Neurospora crassa NCU06711 Lysine decarboxylase-like protein [Q1K6Y0]

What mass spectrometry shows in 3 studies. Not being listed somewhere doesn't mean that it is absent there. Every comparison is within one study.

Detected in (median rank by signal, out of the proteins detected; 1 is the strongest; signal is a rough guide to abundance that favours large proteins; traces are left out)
* cultured cells; rank 870 of 3200 (2 studies, 680 to 1100)
* mycelium; rank 1300 of 3600 (1 study)
* conidia; rank 1400 of 3600 (1 study)